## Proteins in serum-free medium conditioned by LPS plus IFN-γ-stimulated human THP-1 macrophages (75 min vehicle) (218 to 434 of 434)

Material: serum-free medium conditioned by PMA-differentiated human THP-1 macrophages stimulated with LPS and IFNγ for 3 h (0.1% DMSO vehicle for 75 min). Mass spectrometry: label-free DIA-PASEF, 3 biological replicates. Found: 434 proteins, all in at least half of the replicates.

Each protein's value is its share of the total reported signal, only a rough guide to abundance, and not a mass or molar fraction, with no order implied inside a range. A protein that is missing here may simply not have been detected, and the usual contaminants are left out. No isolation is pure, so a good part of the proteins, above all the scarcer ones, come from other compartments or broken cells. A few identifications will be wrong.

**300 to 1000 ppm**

- AARS1
- ACIN1
- ACLY
- ACTN1
- ACTR2
- ADH5
- ADISSP
- AIMP1
- AK2
- ALDOC
- ANP32A
- ARHGDIB
- ARPC2
- ATG3
- ATIC
- ATOX1
- ATP6V1A
- BCLAF1
- C1QBP
- CA2
- CAD
- CASP3
- CBS
- CBX1
- CCT3
- CLNS1A
- CLTB
- CLTC
- CMPK1
- CNBP
- CS
- CXCL9
- DAP
- DARS1
- DDB1
- DDX1
- DDX39A
- DDX3X
- DDX46
- DHX15
- DHX9
- DLAT
- DPYSL2
- ECH1
- EDF1
- EIF3J
- EIF3K
- EIF4A1
- EIF4EBP1
- EIF5
- ERH
- ERP29
- ETFB
- FKBP4
- FLNA
- FLNC
- FXR1
- G6PD
- GANAB
- GART
- GDI2
- GFPT1
- GLO1
- GMPS
- GSR
- H1-0
- HMBS
- HMGB1
- HNRNPAB
- HNRNPD
- HNRNPH2
- HSPA5
- HYOU1
- IGF2R
- ILF2
- ILF3
- IPO5
- IPO7
- KHDRBS1
- KHSRP
- KPNA2
- LDHB
- LMNB1
- LSM4
- LZIC
- MCM3
- MCM5
- MCM6
- MDH2
- MT2A
- MTDH
- MTPN
- MYL12B/MYL12A
- NACA
- NAMPT
- NARS1
- NME2
- NONO
- NUCB1
- NUCKS1
- NUP107
- NUP155
- OXCT1
- PABPC1
- PCNP
- PDIA3
- PHF5A
- PKLR
- PPP1R2B/PPP1R2
- PRDX2
- PRDX3
- PRPF19
- PSMB5
- PTGES3
- PUF60
- PYCR2
- RACK1
- RARS1
- RBM39
- RCC1
- RPL18
- RPL19
- RPL23
- RPL24
- RPL28
- RPL31
- RPL4
- RPL9
- RPS27
- RPS4X
- RPS8
- RUVBL2
- SARNP
- SARS1
- SEPTIN7
- SEPTIN9
- SF3A1
- SF3A3
- SF3B1
- SHMT2
- SLC25A6
- SMARCC1
- SNRNP200
- SNRPD2
- SPP1
- SRP14
- SRSF7
- STRAP
- SYNCRIP
- TAF15
- THRAP3
- TIPRL
- TLN1
- TMPO
- TOR1AIP1
- TPI1
- TRAP1
- TUBB4A
- TXNDC17
- U2AF1
- UAP1
- UBA1
- UBE2I
- VAPA
- VAT1
- VDAC3
- VRK1
- WDR3

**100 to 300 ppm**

- ACOT7
- ADI1
- ADSS2/ADSS1
- AHSA1
- ANXA1
- ARCN1
- ARRB1
- CALM1/CALM2/CALM3
- CAT
- EFTUD2
- GRSF1
- KPNB1
- LCP1
- LETM1
- MACROH2A1
- MAP4
- MIF
- NAP1L1
- NNT
- PIN4
- PNPT1
- POLR2H
- PSMA5
- PSMC4
- PSMD1
- PSMD10
- PSME3
- PSME3IP1
- PTBP1
- PWP1
- RBBP4
- RPL29
- RPLP2
- RPS23
- RPS27A
- RPS29
- RRM1
- RUVBL1
- SEC23B
- SNRPE
- STMN2
- UBE2B
- UBE2D3
- UBQLN1
- USP14

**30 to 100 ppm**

- GLUD1
- RPL13A
- RPL36
- TALDO1